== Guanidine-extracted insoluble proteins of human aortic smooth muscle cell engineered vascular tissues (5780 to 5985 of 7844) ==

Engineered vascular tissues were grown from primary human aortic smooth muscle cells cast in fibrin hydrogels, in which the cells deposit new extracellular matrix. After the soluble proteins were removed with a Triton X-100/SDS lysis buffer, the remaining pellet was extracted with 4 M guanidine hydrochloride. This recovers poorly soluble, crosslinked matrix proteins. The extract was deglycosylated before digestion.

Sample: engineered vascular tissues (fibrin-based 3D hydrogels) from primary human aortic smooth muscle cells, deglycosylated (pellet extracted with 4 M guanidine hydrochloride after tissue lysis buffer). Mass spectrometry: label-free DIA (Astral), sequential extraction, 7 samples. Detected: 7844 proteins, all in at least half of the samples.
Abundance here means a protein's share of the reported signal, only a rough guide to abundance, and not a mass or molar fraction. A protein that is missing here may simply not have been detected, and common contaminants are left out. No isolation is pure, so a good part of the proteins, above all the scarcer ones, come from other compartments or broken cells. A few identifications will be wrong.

gene	protein_id	description	share (ppm)	detected_in	annotated_in
SDHD	O14521	Succinate dehydrogenase [ubiquinone] cytochrome b small subunit, mitochondrial	4.2	7/7	mitochondrion
PSTPIP2	Q9H939	Proline-serine-threonine phosphatase-interacting protein 2	4.2	7/7	cytoplasm and membrane
AJUBA	Q96IF1	LIM domain-containing protein ajuba	4.2	7/7	cytoplasm and cytoskeleton
GAS2L1	Q99501	GAS2-like protein 1	4.2	7/7	cytoplasm and cytoskeleton
HFE	Q30201	Hereditary hemochromatosis protein	4.2	6/7	cell membrane
DENND4B	O75064	DENN domain-containing protein 4B	4.2	7/7	Golgi
ANKIB1	Q9P2G1	Ankyrin repeat and IBR domain-containing protein 1	4.2	7/7	
MTERF4	Q7Z6M4	Transcription termination factor 4, mitochondrial	4.2	7/7	mitochondrion
KDM2B	Q8NHM5	Lysine-specific demethylase 2B	4.2	7/7	nucleus and nucleolus
DHX40	Q8IX18	Probable ATP-dependent RNA helicase DHX40	4.2	7/7	
HPR	P00739	Haptoglobin-related protein	4.2	7/7	secreted
PYROXD2	Q8N2H3	Pyridine nucleotide-disulfide oxidoreductase domain-containing protein 2	4.2	7/7	mitochondrion
IBTK	Q9P2D0	Inhibitor of Bruton tyrosine kinase	4.2	7/7	cytoplasm and membrane
VGLL4	Q14135	Transcription cofactor vestigial-like protein 4	4.2	6/7	nucleus
EPN1	Q9Y6I3	Epsin-1	4.2	7/7	cytoplasm and cell membrane
CMC2	Q9NRP2	COX assembly mitochondrial protein 2 homolog	4.2	7/7	mitochondrion
SLC39A11	Q8N1S5	Zinc transporter ZIP11	4.2	7/7	cell membrane and nucleus
ALG10/ALG10B	Q5BKT4	Dol-P-Glc:Glc(2)Man(9)GlcNAc(2)-PP-Dol alpha-1,2-glucosyltransferase	4.2	7/7	endoplasmic reticulum
FAM118B	Q9BPY3	Protein FAM118B	4.2	6/7	nucleus and cajal body
ARRB1	P49407	Beta-arrestin-1	4.2	7/7	cytoplasm and nucleus
CNPY2	Q9Y2B0	Protein canopy homolog 2	4.2	7/7	endoplasmic reticulum
THEM4	Q5T1C6	Acyl-coenzyme A thioesterase THEM4	4.2	7/7	cell membrane and cell projection
PSEN1	P49768	Presenilin-1	4.1	7/7	endoplasmic reticulum and Golgi
PPP2R3A	Q06190	Serine/threonine-protein phosphatase 2A regulatory subunit B'' subunit alpha	4.1	7/7	
NBEAL1	Q6ZS30	Neurobeachin-like protein 1	4.1	7/7	
TMEM201	Q5SNT2	Transmembrane protein 201	4.1	7/7	nucleus and cytoplasm
MCAT	Q8IVS2	Malonyl-CoA-acyl carrier protein transacylase, mitochondrial	4.1	7/7	mitochondrion
MNAT1	P51948	CDK-activating kinase assembly factor MAT1	4.1	7/7	nucleus
PTCD2	Q8WV60	Pentatricopeptide repeat-containing protein 2, mitochondrial	4.1	7/7	mitochondrion
PFKFB4	Q16877	6-phosphofructo-2-kinase/fructose-2,6-bisphosphatase 4	4.1	7/7	
SCAP	Q12770	Sterol regulatory element-binding protein cleavage-activating protein	4.1	7/7	endoplasmic reticulum and Golgi
SLC25A16	P16260	Solute carrier family 25 member 16	4.1	7/7	mitochondrion
STK17B	O94768	Serine/threonine-protein kinase 17B	4.1	7/7	nucleus and cell membrane
ATF7	P17544	Cyclic AMP-dependent transcription factor ATF-7	4.1	7/7	nucleus and nucleoplasm
TMEM120A	Q9BXJ8	Transmembrane protein 120A	4.1	7/7	cell membrane and nucleus
CDK12	Q9NYV4	Cyclin-dependent kinase 12	4.1	7/7	nucleus
GAN	Q9H2C0	Gigaxonin	4.1	7/7	cytoplasm and cytoskeleton
INO80B	Q9C086	INO80 complex subunit B	4.1	7/7	nucleus and nucleolus
DTWD2	Q8NBA8	tRNA-uridine aminocarboxypropyltransferase 2	4.1	7/7	cytoplasm and nucleus
NDUFAF6	Q330K2	NADH dehydrogenase (ubiquinone) complex I, assembly factor 6	4.1	7/7	mitochondrion and cytoplasm
TMF1	P82094	TATA element modulatory factor	4.1	7/7	cytoplasm and nucleus
GIGYF1	O75420	GRB10-interacting GYF protein 1	4.1	6/7	
ZNF280C	Q8ND82	Zinc finger protein 280C	4.1	7/7	nucleus
FBXW9	Q5XUX1	F-box/WD repeat-containing protein 9	4.1	7/7	
SIK2	Q9H0K1	Serine/threonine-protein kinase SIK2	4.1	7/7	cytoplasm and endoplasmic reticulum
HMGXB4	Q9UGU5	HMG domain-containing protein 4	4.1	7/7	nucleus
GPAM	Q9HCL2	Glycerol-3-phosphate acyltransferase 1, mitochondrial	4.1	7/7	mitochondrion
SENP2	Q9HC62	Sentrin-specific protease 2	4.1	7/7	nucleus and nuclear pore complex
CEP192	Q8TEP8	Centrosomal protein of 192 kDa	4.1	7/7	cytoplasm and cytoskeleton
N4BP2L2	Q92802	NEDD4-binding protein 2-like 2	4.1	7/7	
GPRC5A	Q8NFJ5	Retinoic acid-induced protein 3	4.1	6/7	cell membrane and cytoplasmic vesicle membrane
SPDL1	Q96EA4	Protein Spindly	4.1	5/7	cytoplasm and cytoskeleton
IFT70A	Q86WT1	Intraflagellar transport protein 70A	4.1	7/7	cell projection and cilium
DHFR	P00374	Dihydrofolate reductase	4.1	7/7	mitochondrion and cytoplasm
ZRANB2	O95218	Zinc finger Ran-binding domain-containing protein 2	4.1	7/7	nucleus
ST3GAL1	Q11201	CMP-N-acetylneuraminate-beta-galactosamide-alpha-2,3-sialyltransferase 1	4.1	5/7	Golgi and secreted
RASSF1	Q9NS23	Ras association domain-containing protein 1	4.1	7/7	cytoplasm and cytoskeleton
C1orf174	Q8IYL3	UPF0688 protein C1orf174	4.1	7/7	nucleus
NHERF1	O14745	Na(+)/H(+) exchange regulatory cofactor NHE-RF1	4.1	6/7	cytoplasm and apical cell membrane
TRMU	O75648	Mitochondrial tRNA-specific 2-thiouridylase 1	4.1	7/7	mitochondrion
GNA12	Q03113	Guanine nucleotide-binding protein subunit alpha-12	4.1	7/7	cell membrane and lateral cell membrane
SLC29A3	Q9BZD2	Equilibrative nucleoside transporter 3	4.1	7/7	lysosome and late endosome membrane
GRB14	Q14449	Growth factor receptor-bound protein 14	4.1	7/7	cytoplasm and endosome membrane
IFT172	Q9UG01	Intraflagellar transport protein 172 homolog	4.1	7/7	cell projection and cilium
METTL14	A4IFD8	N(6)-adenosine-methyltransferase non-catalytic subunit METTL14	4.1	7/7	nucleus
SMG6	Q86US8	Telomerase-binding protein EST1A	4.1	7/7	nucleus and nucleolus
KANSL3	Q9P2N6	KAT8 regulatory NSL complex subunit 3	4.1	7/7	nucleus and mitochondrion
GSTCD	A5PKL6	Glutathione S-transferase C-terminal domain-containing protein	4.1	7/7	cytoplasm
TLE5	Q08117	TLE family member 5	4.1	7/7	nucleus
ELL	P55199	RNA polymerase II elongation factor ELL	4.1	7/7	nucleus and cajal body
CYFIP2	Q96F07	Cytoplasmic FMR1-interacting protein 2	4.1	7/7	cytoplasm and nucleus
SNX18	Q96RF0	Sorting nexin-18	4.1	7/7	endomembrane system and endosome membrane
ATF6B	Q99941	Cyclic AMP-dependent transcription factor ATF-6 beta	4.1	7/7	endoplasmic reticulum and nucleus
PTPRJ	Q12913	Receptor-type tyrosine-protein phosphatase eta	4.1	7/7	cell membrane and cell projection
LRIF1	Q5T3J3	Ligand-dependent nuclear receptor-interacting factor 1	4.1	7/7	chromosome and nucleus
RNF10	Q8N5U6	E3 ubiquitin-protein ligase RNF10	4.1	7/7	cytoplasm and nucleus
TNPO2	O14787	Transportin-2	4	7/7	cytoplasm and nucleus
ADARB1	P78563	Double-stranded RNA-specific editase 1	4	7/7	nucleus and nucleolus
CNOT9	Q92600	CCR4-NOT transcription complex subunit 9	4	7/7	nucleus and cytoplasm
MFSD8	Q8NHS3	Major facilitator superfamily domain-containing protein 8	4	7/7	endosome membrane and lysosome
GRK5	P34947	G protein-coupled receptor kinase 5	4	7/7	cytoplasm and nucleus
TDRD3	Q9H7E2	Tudor domain-containing protein 3	4	7/7	cytoplasm and nucleus
ATAT1	Q5SQI0	Alpha-tubulin N-acetyltransferase 1	4	6/7	cytoplasm and membrane
FIZ1	Q96SL8	Flt3-interacting zinc finger protein 1	4	7/7	cytoplasm and nucleus
ABCB1	P08183	ATP-dependent translocase ABCB1	4	7/7	cell membrane and apical cell membrane
FDX1	P10109	Adrenodoxin, mitochondrial	4	6/7	mitochondrion
PSMB10	P40306	Proteasome subunit beta type-10	4	7/7	cytoplasm and nucleus
SLC26A2	P50443	Sulfate transporter	4	7/7	cell membrane and apical cell membrane
EIF4ENIF1	Q9NRA8	Eukaryotic translation initiation factor 4E transporter	4	7/7	cytoplasm and p-body
GPC1	P35052	Glypican-1	4	6/7	cell membrane and endosome
PAK1	Q13153	Serine/threonine-protein kinase PAK 1	4	7/7	cytoplasm and cell junction
MAML2	Q8IZL2	Mastermind-like protein 2	4	6/7	nucleus
INO80C	Q6PI98	INO80 complex subunit C	4	7/7	nucleus
ABHD13	Q7L211	Protein ABHD13	4	7/7	membrane
SUGCT	Q9HAC7	Succinyl-CoA:glutarate CoA-transferase	4	7/7	mitochondrion
DCAF10	Q5QP82	DDB1- and CUL4-associated factor 10	4	7/7	
CYB5R2	Q6BCY4	NADH-cytochrome b5 reductase 2	4	6/7	
SYNJ2BP	P57105	Synaptojanin-2-binding protein	4	4/7	mitochondrion
HAS1	Q92839	Hyaluronan synthase 1	4	5/7	membrane
SLFN11	Q7Z7L1	Schlafen family member 11	4	7/7	nucleus and chromosome
SELENOM	Q8WWX9	Selenoprotein M	4	7/7	cytoplasm and perinuclear region
CAPRIN2	Q6IMN6	Caprin-2	4	7/7	cytoplasm and mitochondrion
TAF10	Q12962	Transcription initiation factor TFIID subunit 10	4	7/7	nucleus
POLD2	P49005	DNA polymerase delta subunit 2	4	7/7	nucleus
FZD2	Q14332	Frizzled-2	4	7/7	membrane and cell membrane
SLC35D2	A2VE55	Nucleotide sugar transporter SLC35D2	4	7/7	Golgi
SLC16A2	P36021	Monocarboxylate transporter 8	4	7/7	cell membrane and apical cell membrane
MGA	Q8IWI9	MAX gene-associated protein	4	7/7	nucleus
PHAX	Q9H814	Phosphorylated adapter RNA export protein	4	6/7	nucleus and nucleoplasm
GATAD1	Q8WUU5	GATA zinc finger domain-containing protein 1	4	7/7	nucleus
VAT1L	Q9HCJ6	Synaptic vesicle membrane protein VAT-1 homolog-like	4	4/7	
DPH2	Q9BQC3	2-(3-amino-3-carboxypropyl)histidine synthase subunit 2	4	7/7	
PI15	O43692	Peptidase inhibitor 15	4	5/7	secreted
PDE8A	O60658	High affinity cAMP-specific and IBMX-insensitive 3',5'-cyclic phosphodiesterase 8A	4	6/7	
LZIC	Q8WZA0	Protein LZIC	4	6/7	
CSGALNACT1	Q8TDX6	Chondroitin sulfate N-acetylgalactosaminyltransferase 1	4	6/7	Golgi
CSNK1G1	Q9HCP0	Casein kinase I isoform gamma-1	4	7/7	cytoplasm
TSN	Q08DM8	Translin	4	7/7	cytoplasm and nucleus
BCL7B	Q9BQE9	B-cell CLL/lymphoma 7 protein family member B	4	7/7	
MCAM	P43121	Cell surface glycoprotein MUC18	4	5/7	membrane
GRB2	P62993	Growth factor receptor-bound protein 2	4	7/7	nucleus and cytoplasm
LRWD1	Q9UFC0	Leucine-rich repeat and WD repeat-containing protein 1	4	7/7	nucleus and chromosome
CCDC92	Q53HC0	Coiled-coil domain-containing protein 92	4	7/7	cytoplasm and cytoskeleton
C3orf38	Q5JPI3	Uncharacterized protein C3orf38	3.9	7/7	
FGD1	P98174	FYVE, RhoGEF and PH domain-containing protein 1	3.9	7/7	cytoplasm and cell projection
TMEM135	Q86UB9	Transmembrane protein 135	3.9	6/7	mitochondrion and peroxisome
RNF149	Q8NC42	E3 ubiquitin-protein ligase RNF149	3.9	7/7	membrane
HEBP2	Q9Y5Z4	Heme-binding protein 2	3.9	7/7	cytoplasm and mitochondrion
BANP	Q0VCW3	Protein BANP	3.9	7/7	nucleus and cytoplasm
Q148I0	Q148I0	Leydig cell tumor 10 kDa protein homolog	3.9	7/7	
NDUFAF2	Q8N183	NADH dehydrogenase [ubiquinone] 1 alpha subcomplex assembly factor 2	3.9	7/7	mitochondrion
CLN8	Q9UBY8	Protein CLN8	3.9	7/7	endoplasmic reticulum
RGL2	O15211	Ral guanine nucleotide dissociation stimulator-like 2	3.9	7/7	
USP36	Q9P275	Ubiquitin carboxyl-terminal hydrolase 36	3.9	7/7	nucleus and nucleolus
SPP2	Q13103	Secreted phosphoprotein 24	3.9	7/7	secreted
RHBDD3	Q9Y3P4	Rhomboid domain-containing protein 3	3.9	7/7	membrane
KANSL2	Q9H9L4	KAT8 regulatory NSL complex subunit 2	3.9	7/7	nucleus and mitochondrion
FNBP1	Q96RU3	Formin-binding protein 1	3.9	7/7	cytoplasm and cytoskeleton
ZNF597	Q96LX8	Zinc finger protein 597	3.9	7/7	nucleus
CAMK1D	Q8IU85	Calcium/calmodulin-dependent protein kinase type 1D	3.9	7/7	cytoplasm and nucleus
PDZRN3	Q9UPQ7	E3 ubiquitin-protein ligase PDZRN3	3.9	7/7	synapse and cytoplasm
ZNF611	Q8N823	Zinc finger protein 611	3.9	6/7	nucleus
ZNF791	Q3KP31	Zinc finger protein 791	3.9	7/7	nucleus
COX17	Q14061	Cytochrome c oxidase copper chaperone	3.9	7/7	mitochondrion and cytoplasm
ZMAT2	Q96NC0	Zinc finger matrin-type protein 2	3.9	7/7	nucleus
NAAA	Q02083	N-acylethanolamine-hydrolyzing acid amidase	3.9	7/7	lysosome and membrane
PCNT	O95613	Pericentrin	3.9	6/7	cytoplasm and cytoskeleton
PLCL1	Q15111	Inactive phospholipase C-like protein 1	3.9	6/7	cytoplasm
ZNF618	Q5T7W0	Zinc finger protein 618	3.9	7/7	nucleus and chromosome
ORC5	O43913	Origin recognition complex subunit 5	3.9	7/7	nucleus and chromosome
ARL14EP	Q8N8R7	ARL14 effector protein	3.9	7/7	cytoplasm
ARHGEF10	O15013	Rho guanine nucleotide exchange factor 10	3.9	7/7	
ERAL1	O75616	GTPase Era, mitochondrial	3.9	7/7	mitochondrion
GLIS3	Q8NEA6	Zinc finger protein GLIS3	3.9	6/7	nucleus
KLHL11	Q9NVR0	Kelch-like protein 11	3.9	7/7	
TRABD	Q9H4I3	TraB domain-containing protein	3.9	7/7	
CNOT11	Q9UKZ1	CCR4-NOT transcription complex subunit 11	3.9	7/7	cytoplasm and nucleus
ULK1	O75385	Serine/threonine-protein kinase ULK1	3.9	7/7	cytoplasm and cytosol
NACC2	Q96BF6	Nucleus accumbens-associated protein 2	3.9	7/7	nucleus
USP35	Q9P2H5	Ubiquitin carboxyl-terminal hydrolase 35	3.9	7/7	cytoplasm and mitochondrion
TCF7/TCF7L1/TCF7L2/…	P36402	Transcription factor 7	3.9	7/7	nucleus
TMEM59	Q9BXS4	Transmembrane protein 59	3.9	7/7	late endosome membrane and lysosome
MTFP1	Q9UDX5	Mitochondrial fission process protein 1	3.9	7/7	mitochondrion
PEX5	P50542	Peroxisomal targeting signal 1 receptor	3.9	7/7	cytoplasm and cytosol
LARP1B	Q659C4	La-related protein 1B	3.9	7/7	
TANC2	Q9HCD6	Protein TANC2	3.9	7/7	cell projection and dendritic spine
NTHL1	P78549	Endonuclease III-like protein 1	3.9	7/7	nucleus and mitochondrion
SLC25A25	Q6KCM7	Mitochondrial adenyl nucleotide antiporter SLC25A25	3.9	7/7	mitochondrion
ZNF22	P17026	Zinc finger protein 22	3.9	7/7	nucleus
BCL10	O95999	B-cell lymphoma/leukemia 10	3.9	6/7	cytoplasm and perinuclear region
FAIM	Q9NVQ4	Fas apoptotic inhibitory molecule 1	3.9	7/7	cytoplasm
ATAD2	Q6PL18	ATPase family AAA domain-containing protein 2	3.9	7/7	nucleus
KCTD5	Q9NXV2	BTB/POZ domain-containing protein KCTD5	3.9	6/7	cytoplasm and cytosol
LYN	P07948	Tyrosine-protein kinase Lyn	3.9	6/7	cell membrane and nucleus
RC3H1	Q5TC82	Roquin-1	3.9	7/7	cytoplasm and p-body
CPNE2	Q96FN4	Copine-2	3.9	6/7	cytoplasm and nucleus
RBM45	Q8IUH3	RNA-binding protein 45	3.8	7/7	cytoplasm and nucleus
MRPL17	Q9NRX2	Large ribosomal subunit protein bL17m	3.8	7/7	mitochondrion
NT5C3A	Q9H0P0	Cytosolic 5'-nucleotidase 3A	3.8	7/7	cytoplasm and endoplasmic reticulum
TNFRSF1A	P19438	Tumor necrosis factor receptor superfamily member 1A	3.8	7/7	cell membrane and Golgi
NFRKB	Q6P4R8	Nuclear factor related to kappa-B-binding protein	3.8	7/7	nucleus
ZCCHC8	Q6NZY4	Zinc finger CCHC domain-containing protein 8	3.8	7/7	nucleus and nucleoplasm
ITFG2	Q969R8	KICSTOR complex protein ITFG2	3.8	7/7	lysosome
HPS5	Q9UPZ3	BLOC-2 complex member HPS5	3.8	7/7	cytoplasm and cytosol
TRIM41	Q8WV44	E3 ubiquitin-protein ligase TRIM41	3.8	7/7	cytoplasm and nucleus
ITM2C	Q9NQX7	Integral membrane protein 2C	3.8	6/7	lysosome and cell membrane
EPN2	O95208	Epsin-2	3.8	7/7	cytoplasm and cytoplasmic vesicle
BLOC1S4	Q9NUP1	Biogenesis of lysosome-related organelles complex 1 subunit 4	3.8	6/7	cytoplasm
SZT2	Q5T011	KICSTOR complex protein SZT2	3.8	7/7	lysosome and peroxisome
CABIN1	Q9Y6J0	Calcineurin-binding protein cabin-1	3.8	7/7	nucleus
PFKFB3	Q16875	6-phosphofructo-2-kinase/fructose-2,6-bisphosphatase 3	3.8	7/7	
PEDS1	A5PLL7	Plasmanylethanolamine desaturase 1	3.8	7/7	endoplasmic reticulum
FAS	P25445	Tumor necrosis factor receptor superfamily member 6	3.8	6/7	cell membrane and membrane raft
TM7SF2	O76062	Delta(14)-sterol reductase TM7SF2	3.8	6/7	microsome membrane and endoplasmic reticulum
TRAF1	Q13077	TNF receptor-associated factor 1	3.8	7/7	
CEP97	Q8IW35	Centrosomal protein of 97 kDa	3.8	7/7	cytoplasm and cytoskeleton
RSBN1L	Q6PCB5	Lysine-specific demethylase RSBN1L	3.8	7/7	nucleus
SIPA1	Q96FS4	Signal-induced proliferation-associated protein 1	3.8	7/7	nucleus and cytoplasm
PLCB1	Q9NQ66	1-phosphatidylinositol 4,5-bisphosphate phosphodiesterase beta-1	3.8	7/7	nucleus and cytoplasm
PRPF40B	Q6NWY9	Pre-mRNA-processing factor 40 homolog B	3.8	7/7	nucleus
SNRNP48	Q6IEG0	U11/U12 small nuclear ribonucleoprotein 48 kDa protein	3.8	7/7	nucleus
RB1CC1	Q8TDY2	RB1-inducible coiled-coil protein 1	3.8	7/7	nucleus and cytoplasm
TADA1	Q96BN2	Transcriptional adapter 1	3.8	7/7	nucleus
DTWD1	Q8N5C7	tRNA-uridine aminocarboxypropyltransferase 1	3.8	7/7	nucleus
MINDY1	Q8N5J2	Ubiquitin carboxyl-terminal hydrolase MINDY-1	3.8	7/7	
SCUBE3	Q8IX30	Signal peptide, CUB and EGF-like domain-containing protein 3	3.8	4/7	secreted and cell surface